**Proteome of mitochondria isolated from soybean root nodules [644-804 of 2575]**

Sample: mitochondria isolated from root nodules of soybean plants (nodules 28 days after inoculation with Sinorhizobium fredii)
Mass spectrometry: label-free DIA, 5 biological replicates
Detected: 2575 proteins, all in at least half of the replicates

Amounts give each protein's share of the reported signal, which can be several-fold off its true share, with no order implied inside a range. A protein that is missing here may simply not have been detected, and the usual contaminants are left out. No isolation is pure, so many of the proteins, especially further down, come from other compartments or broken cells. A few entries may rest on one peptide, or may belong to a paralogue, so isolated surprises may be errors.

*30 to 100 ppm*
4-coumarate--CoA ligase-like 9 (4CLL9) from Arabidopsis thaliana: usual location: peroxisome; Butanoate--CoA ligase AAE1 (AAE1) from Arabidopsis thaliana: usual location: peroxisome; ABC transporter B family member 25 (ABCB25) from Oryza sativa: usual location: vacuole; Biotin carboxyl carrier protein of acetyl-CoA carboxylase, chloroplastic (ACCB-1) from Glycine max: usual location: plastid and chloroplast; Aconitate hydratase 1 (ACO1) from Arabidopsis thaliana: usual location: cytoplasm and mitochondrion; Stearoyl-[acyl-carrier-protein] 9-desaturase, chloroplastic (ACPD) from Glycine max: usual location: plastid and chloroplast; Actin-11 (ACT11) from Arabidopsis thaliana: usual location: cytoplasm and cytoskeleton; Actin-7 (ACT7) from Arabidopsis thaliana: usual location: cytoplasm and cytoskeleton; Arogenate dehydratase 3, chloroplastic (ADT3) from Arabidopsis thaliana: usual location: plastid and chloroplast; Aspartyl protease AED3 (AED3) from Arabidopsis thaliana: usual location: secreted and extracellular space; Glucose-1-phosphate adenylyltransferase small subunit 2, chloroplastic (AGPP) from Vicia faba: usual location: plastid and chloroplast; Aluminum-activated malate transporter 2 (ALMT2) from Arabidopsis thaliana: usual location: membrane; Acetolactate synthase 2, chloroplastic (ALS SURB) from Nicotiana tabacum: usual location: plastid and chloroplast; Ubiquinol oxidase 4, chloroplastic/chromoplastic (AOX4) from Arabidopsis thaliana: usual location: plastid and chloroplast; ADP-ribosylation factor-like protein 8b (ARL8B) from Arabidopsis thaliana: usual location: late endosome membrane and lysosome.
Anthranilate synthase alpha subunit 2, chloroplastic (ASA2) from Arabidopsis thaliana: usual location: plastid and chloroplast; Anthranilate synthase beta subunit 2, chloroplastic (ASB2) from Arabidopsis thaliana: usual location: plastid and chloroplast; Pentatricopeptide repeat-containing protein At1g02370, mitochondrial (At1g02370) from Arabidopsis thaliana: usual location: mitochondrion; Probable protein phosphatase 2C 10 (At1g34750) from Arabidopsis thaliana; Putative disease resistance protein At1g50180 (At1g50180) from Arabidopsis thaliana; Putative WEB family protein At1g65010, chloroplastic (At1g65010) from Arabidopsis thaliana: usual location: plastid and chloroplast; Probable thimet oligopeptidase (At1g67690) from Arabidopsis thaliana: usual location: cytoplasm; Nascent polypeptide-associated complex subunit beta (At1g73230) from Arabidopsis thaliana; Ubiquinone biosynthesis protein COQ4 homolog, mitochondrial (At2g03690) from Arabidopsis thaliana: usual location: mitochondrion; Thioredoxin O1, mitochondrial (At2g35010) from Arabidopsis thaliana: usual location: mitochondrion; Pentatricopeptide repeat-containing protein At2g40240, mitochondrial (At2g40240) from Arabidopsis thaliana: usual location: mitochondrion; Phenylalanine--tRNA ligase, chloroplastic/mitochondrial (At3g58140) from Arabidopsis thaliana: usual location: plastid and chloroplast; Proline--tRNA ligase, cytoplasmic (At3g62120) from Arabidopsis thaliana: usual location: cytoplasm and cytosol; 3-hydroxyisobutyryl-CoA hydrolase-like protein 3, mitochondrial (At4g13360) from Arabidopsis thaliana: usual location: mitochondrion; Large ribosomal subunit protein bL19cz (At4g17560) from Arabidopsis thaliana: usual location: plastid and chloroplast.
Pentatricopeptide repeat-containing protein At4g28010 (At4g28010) from Arabidopsis thaliana; Probable 3-hydroxyisobutyrate dehydrogenase-like 1, mitochondrial (At4g29120) from Arabidopsis thaliana: usual location: mitochondrion; Aspartate--tRNA ligase, chloroplastic/mitochondrial (At4g33760) from Arabidopsis thaliana: usual location: plastid and chloroplast; Iron-sulfur assembly protein IscA-like 2, mitochondrial (At5g03905) from Arabidopsis thaliana: usual location: mitochondrion; 2-oxoisovalerate dehydrogenase subunit alpha 2, mitochondrial (At5g09300) from Arabidopsis thaliana: usual location: mitochondrion; Signal peptidase complex subunit 3B (At5g27430) from Arabidopsis thaliana: usual location: endoplasmic reticulum; Bifunctional dethiobiotin synthetase/7,8-diamino-pelargonic acid aminotransferase, mitochondrial (BIO3-BIO1) from Arabidopsis thaliana: usual location: mitochondrion; GTP-binding protein BRASSINAZOLE INSENSITIVE PALE GREEN 2, chloroplastic (BPG2) from Arabidopsis thaliana: usual location: plastid and chloroplast; Serine/threonine-protein kinase BSK8 (BSK8) from Arabidopsis thaliana: usual location: cell membrane; Callose synthase 9 (CALS9) from Arabidopsis thaliana: usual location: cell membrane; Cytochrome b5 isoform A (CB5-A) from Arabidopsis thaliana: usual location: plastid and chloroplast; CBS domain-containing protein CBSCBSPB3 (CBSCBSPB3) from Arabidopsis thaliana: usual location: membrane; Cell division control protein 48 homolog D (CDC48D) from Arabidopsis thaliana: usual location: nucleus and cytoplasm; Cellulose synthase A catalytic subunit 2 [UDP-forming] (CESA2) from Arabidopsis thaliana: usual location: cell membrane; Clathrin heavy chain 1 (CHC1) from Arabidopsis thaliana: usual location: cytoplasmic vesicle membrane and membrane.
Chaperone protein ClpB1 (CLPB1) from Arabidopsis thaliana: usual location: cytoplasm and cytosol; ATP-dependent Clp protease proteolytic subunit (clpP) from Glycine max: usual location: plastid and chloroplast; ATP-dependent Clp protease proteolytic subunit 5, chloroplastic (CLPP5) from Arabidopsis thaliana: usual location: plastid and chloroplast; ATP-dependent Clp protease proteolytic subunit-related protein 3, chloroplastic (CLPR3) from Arabidopsis thaliana: usual location: plastid and chloroplast; CLP protease regulatory subunit CLPX3, mitochondrial (CLPX3) from Arabidopsis thaliana: usual location: mitochondrion; Dephospho-CoA kinase (COAE) from Arabidopsis thaliana: usual location: peroxisome; Copper transporter 5.1 (COPT5.1) from Oryza sativa: usual location: membrane; 31 kDa ribonucleoprotein, chloroplastic (CP31A) from Arabidopsis thaliana: usual location: plastid and chloroplast; RNA-binding protein CP31B, chloroplastic (CP31B) from Arabidopsis thaliana: usual location: plastid and chloroplast; Serine/threonine-protein kinase CTR1 (CTR1) from Arabidopsis thaliana; Delta(3,5)-Delta(2,4)-dienoyl-CoA isomerase, peroxisomal (DCI1) from Arabidopsis thaliana: usual location: peroxisome; Protein DCL homolog, chloroplastic (DCL) from Arabidopsis thaliana: usual location: plastid and chloroplast; Dihydrofolate synthetase (DHFS) from Arabidopsis thaliana: usual location: mitochondrion; Developmentally-regulated G-protein 2 (DRG2) from Arabidopsis thaliana: usual location: cytoplasm; Dynamin-2B (DRP2B) from Arabidopsis thaliana: usual location: cytoplasm and cytoskeleton.
Phosphoglucan phosphatase DSP4, amyloplastic (DSP4) from Castanea sativa: usual location: plastid and amyloplast; Protein DETOXIFICATION 1 (DTX1) from Arabidopsis thaliana: usual location: cell membrane; Eukaryotic translation initiation factor isoform 4G-1 (EIF(ISO)4G1) from Arabidopsis thaliana; Mitochondrial fission protein ELM1 (ELM1) from Arabidopsis thaliana: usual location: mitochondrion; Arginine--tRNA ligase, chloroplastic/mitochondrial (EMB1027) from Arabidopsis thaliana: usual location: plastid and chloroplast; GTP-binding protein At2g22870 (EMB2001) from Arabidopsis thaliana; Valine--tRNA ligase, chloroplastic/mitochondrial 2 (EMB2247) from Arabidopsis thaliana: usual location: plastid and chloroplast; Tyrosine--tRNA ligase, chloroplastic/mitochondrial (EMB2768) from Arabidopsis thaliana: usual location: plastid and chloroplast; Bifunctional 3-dehydroquinate dehydratase/shikimate dehydrogenase, chloroplastic (EMB3004) from Arabidopsis thaliana: usual location: plastid and chloroplast; Ricin B-like lectin EULS3 (EULS3) from Arabidopsis thaliana: usual location: nucleus and cytoplasm; FK506-binding protein 2 (FKBP15) from Vicia faba: usual location: endoplasmic reticulum; Elongation factor G-2, chloroplastic (fusA2) from Glycine max: usual location: plastid and chloroplast; Glutamate decarboxylase 4 (GAD4) from Arabidopsis thaliana; Glyceraldehyde-3-phosphate dehydrogenase, cytosolic (GAPC) from Petunia hybrida: usual location: cytoplasm; Glutamyl-tRNA(Gln) amidotransferase subunit A, chloroplastic/mitochondrial (GATA) from Vitis vinifera: usual location: mitochondrion and plastid.
Glutamate--glyoxylate aminotransferase 2 (GGAT2) from Arabidopsis thaliana: usual location: peroxisome; Heterodimeric geranylgeranyl pyrophosphate synthase small subunit, chloroplastic (GGR) from Arabidopsis thaliana: usual location: plastid and chloroplast; Probable glycerol-3-phosphate acyltransferase 2 (GPAT2) from Arabidopsis thaliana: usual location: membrane; L-gulonolactone oxidase 3 (GULLO3) from Arabidopsis thaliana: usual location: vacuole; Porphobilinogen deaminase, chloroplastic (HEMC) from Pisum sativum: usual location: plastid and chloroplast; Homoserine kinase (HSK) from Arabidopsis thaliana: usual location: plastid and chloroplast; 15.7 kDa heat shock protein, peroxisomal (HSP15.7) from Arabidopsis thaliana: usual location: peroxisome; Heat shock 22 kDa protein, mitochondrial (HSP23.9) from Glycine max: usual location: mitochondrion; Heat shock cognate 70 kDa protein (HSP70) from Petunia hybrida; Heat shock 70 kDa protein 17 (HSP70-17) from Arabidopsis thaliana: usual location: endoplasmic reticulum; Translation initiation factor IF3-1, mitochondrial (IF3-1) from Arabidopsis thaliana: usual location: mitochondrion; Isoflavone reductase (IFR) from Medicago sativa; Protein KINESIN LIGHT CHAIN-RELATED 2 (KLCR2) from Arabidopsis thaliana; Long chain acyl-CoA synthetase 6, peroxisomal (LACS6) from Arabidopsis thaliana: usual location: peroxisome and glyoxysome membrane; Lipoyl synthase 2, mitochondrial (LIP1-2) from Pisum sativum: usual location: mitochondrion.
Multiple organellar RNA editing factor 2, chloroplastic (MORF2) from Arabidopsis thaliana: usual location: plastid and chloroplast; Mitochondrial outer membrane import complex protein METAXIN (MTX1) from Arabidopsis thaliana: usual location: mitochondrion; Myosin-binding protein 3 (MYOB3) from Arabidopsis thaliana: usual location: membrane; Acetylglutamate kinase, chloroplastic (NAGK) from Arabidopsis thaliana: usual location: plastid and chloroplast; Nicotinamide adenine dinucleotide transporter 2, mitochondrial (NDT2) from Arabidopsis thaliana: usual location: mitochondrion; Small ribosomal subunit protein uS11m (NFD3) from Arabidopsis thaliana: usual location: mitochondrion; Mitochondrial intermediate peptidase, mitochondrial (OCT1) from Arabidopsis thaliana: usual location: mitochondrion; 12-oxophytodienoate reductase 3 (OPR3) from Solanum lycopersicum: usual location: peroxisome; Probable histone H2A.3 (Os08g0427700) from Oryza sativa: usual location: nucleus and chromosome; Lupeol synthase (OSCBPW) from Betula platyphylla; Obg-like ATPase 1 (OsI_28170) from Oryza sativa: usual location: cytoplasm and cell membrane; Dolichyl-diphosphooligosaccharide--protein glycosyltransferase 48 kDa subunit (OST48) from Arabidopsis thaliana: usual location: endoplasmic reticulum; Lysine--tRNA ligase, chloroplastic/mitochondrial (OVA5) from Arabidopsis thaliana: usual location: plastid and chloroplast; Nodulin-24 (P04145) from Glycine max: usual location: symbiosome and peribacteroid membrane; Hevamine-A (P23472) from Hevea brasiliensis: usual location: vacuole.
Phenylalanine ammonia-lyase (PAL1) from Trifolium subterraneum: usual location: cytoplasm; Probable plastid-lipid-associated protein 13, chloroplastic (PAP13) from Arabidopsis thaliana: usual location: plastid and chloroplast; 15-cis-phytoene desaturase, chloroplastic/chromoplastic (PDS1) from Glycine max: usual location: plastid and chloroplast; Small ribosomal subunit protein mL104 (rPPR9) (PNM1) from Arabidopsis thaliana: usual location: mitochondrion and nucleus; Protoporphyrinogen oxidase 2 (POX2) from Spinacia oleracea: usual location: plastid and chloroplast; Transcription factor PRE6 (PRE6) from Arabidopsis thaliana: usual location: cytoplasm and nucleus; Photosystem I reaction center subunit III, chloroplastic (PSAF) from Arabidopsis thaliana: usual location: plastid and chloroplast; Photosystem I reaction center subunit psaK, chloroplastic (PSAK) from Arabidopsis thaliana: usual location: plastid and chloroplast; PTI1-like tyrosine-protein kinase 3 (PTI13) from Arabidopsis thaliana: usual location: cell membrane; Formyltetrahydrofolate deformylase 2, mitochondrial (PURU2) from Arabidopsis thaliana: usual location: mitochondrion; Glucan endo-1,3-beta-glucosidase (Q03773) from Glycine max: usual location: vacuole; Dynamin-related protein 12A (Q39821) from Glycine max: usual location: cytoplasm and cytoskeleton; Glucose-6-phosphate 1-dehydrogenase, chloroplastic (Q43793) from Nicotiana tabacum: usual location: plastid and chloroplast; Threonine synthase, chloroplastic (Q9MT28) from Solanum tuberosum: usual location: plastid and chloroplast; Ras-related protein RABA1f (RABA1F) from Arabidopsis thaliana: usual location: cell membrane.
Ras-related protein RABC1 (RABC1) from Arabidopsis thaliana: usual location: cell membrane; Protein RETICULATA-RELATED 1, chloroplastic (RER1) from Arabidopsis thaliana: usual location: plastid and chloroplast; tRNA ligase 1 (RNL) from Arabidopsis thaliana: usual location: nucleus and cytoplasm; Probable ribose-5-phosphate isomerase 3, chloroplastic (RPI3) from Arabidopsis thaliana: usual location: plastid and chloroplast; Large ribosomal subunit protein bL12c (rpl12) from Pyropia yezoensis: usual location: plastid and chloroplast; Large ribosomal subunit protein eL20 (RPL18A) from Castanea sativa; Large ribosomal subunit protein bL21m (RPL21M) from Arabidopsis thaliana: usual location: mitochondrion; Large ribosomal subunit protein uL24z (RPL26A) from Arabidopsis thaliana; Large ribosomal subunit protein uL15x (RPL27AC) from Arabidopsis thaliana; Large ribosomal subunit protein eL32z (RPL32A) from Arabidopsis thaliana; Large ribosomal subunit protein eL34 (RPL34) from Pisum sativum; Large ribosomal subunit protein uL4 (RPL4) from Prunus armeniaca; Large ribosomal subunit protein uL6m (RPL6) from Marchantia polymorpha: usual location: mitochondrion; Large ribosomal subunit protein eL6z (RPL6A) from Arabidopsis thaliana; Small ribosomal subunit protein uS3x (RPS3C) from Arabidopsis thaliana.
Small ribosomal subunit protein uS13m (RSP13) from Glycine max: usual location: mitochondrion; protein SLOW GREEN 1, chloroplastic (SG1) from Arabidopsis thaliana: usual location: plastid and chloroplast; Shewanella-like protein phosphatase 2 (SLP2) from Arabidopsis thaliana: usual location: cytoplasm and cytosol; Cycloartenol-C-24-methyltransferase (SMT1) from Arabidopsis thaliana; Serotonin N-acetyltransferase 1, chloroplastic (SNAT1) from Oryza sativa: usual location: plastid and chloroplast; F-box protein SNE (SNE) from Arabidopsis thaliana: usual location: nucleus; Superoxide dismutase [Cu-Zn], chloroplastic (SODCP) from Pisum sativum: usual location: plastid and chloroplast; Signal peptide peptidase (SPP) from Arabidopsis thaliana: usual location: endoplasmic reticulum; Serine protease SPPA, chloroplastic (SPPA) from Arabidopsis thaliana: usual location: plastid and chloroplast; Protein STRICTOSIDINE SYNTHASE-LIKE 3 (SSL3) from Arabidopsis thaliana: usual location: vacuole; Nucleoid-associated protein At2g24020, chloroplastic (STIC2) from Arabidopsis thaliana: usual location: plastid and chloroplast; Dolichyl-diphosphooligosaccharide--protein glycosyltransferase subunit STT3B (STT3B) from Arabidopsis thaliana: usual location: endoplasmic reticulum; Syntaxin-132 (SYP132) from Arabidopsis thaliana: usual location: cell membrane; Threonine--tRNA ligase, mitochondrial 1 (THRRS) from Arabidopsis thaliana: usual location: mitochondrion and cytoplasm; Protein TIC 56, chloroplastic (TIC56) from Arabidopsis thaliana: usual location: plastid and chloroplast.
Transmembrane 9 superfamily member 3 (TMN3) from Arabidopsis thaliana: usual location: endosome membrane and Golgi; Translocase of chloroplast 132, chloroplastic (TOC132) from Arabidopsis thaliana: usual location: plastid and chloroplast; Tryptophan synthase alpha chain, chloroplastic (TSA1) from Arabidopsis thaliana: usual location: plastid and chloroplast; Tryptophan synthase beta chain 2, chloroplastic (TSB2) from Arabidopsis thaliana: usual location: plastid and chloroplast; Elongation factor Tu, chloroplastic (tufA) from Cyanidium caldarium: usual location: plastid and chloroplast; Ureidoglycolate hydrolase (UAH) from Arabidopsis thaliana: usual location: endoplasmic reticulum; Uridine kinase-like protein 3 (UKL3) from Arabidopsis thaliana; Stress-response A/B barrel domain-containing protein UP3 (UP3) from Arabidopsis thaliana: usual location: peroxisome; V-type proton ATPase subunit D (VHA-D) from Arabidopsis thaliana: usual location: vacuole; Cysteine-rich and transmembrane domain-containing protein WIH2 (WIH2) from Arabidopsis thaliana: usual location: membrane; Probable protein phosphatase 2C 59 (WIN2) from Arabidopsis thaliana.